**Small molecules in bronchoalveolar lavage fluid of saline-treated C57BL/6 mice (reversed-phase, negative ion mode)**

Male C57BL/6 mice aged 8-10 weeks received saline into the trachea as controls for the bleomycin lung-fibrosis model. Their airways were then washed with saline, and the recovered lavage fluid was cleared of cells by centrifugation. The fluid samples the lining of the airways and alveoli, diluted by the wash. Metabolites were extracted with methanol and measured by untargeted reversed-phase LC-MS/MS in negative ion mode.

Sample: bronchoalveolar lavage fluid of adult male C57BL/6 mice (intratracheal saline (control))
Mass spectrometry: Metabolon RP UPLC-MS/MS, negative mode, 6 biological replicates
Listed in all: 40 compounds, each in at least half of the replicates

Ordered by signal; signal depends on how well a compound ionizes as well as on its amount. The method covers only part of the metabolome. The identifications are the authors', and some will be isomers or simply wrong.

1. Phosphate
2. Oleic acid or Vaccenic acid
3. Malic acid
4. Citric acid
5. Linoleic acid
6. Sulfate (tentative)
7. MG 18:1
8. MG 18:2
9. Phenol sulfate
10. Uric acid
11. Aconitic acid
12. LPG 16:0 (tentative)
13. Inosine
14. MG 16:1 (tentative)
15. Methyl glucopyranoside
16. 1,5-Anhydroglucitol
17. Uridine
18. Indoxyl sulfate
19. Methionine
20. FA 18:3
21. Arachidonic acid
22. Phosphoethanolamine
23. LPE 16:0
24. Histidine
25. Cytidine
26. Hippuric acid
27. N-Acetyltaurine
28. Hexanoylglycine
29. Pseudouridine
30. p-Cresol sulfate
31. Thymidine
32. Phenylacetylglycine
33. Catechol sulfate
34. 3-(4-Hydroxyphenyl)lactic acid
35. LPE P-16:0 (tentative)
36. Tartronic acid
37. Equol sulfate
38. 2-Aminophenol sulfate
39. 2'-Deoxyuridine
40. N-Acetylmethionine

Inorganic phosphate, long-chain fatty acids such as oleic and linoleic acid, and the citric acid cycle intermediates malate and citrate lead the list. Several gut-microbial or dietary products appear at low levels, including phenol sulfate, indoxyl sulfate, p-cresol sulfate and equol sulfate (from soy isoflavones), which most likely reach the lung lining fluid from the blood.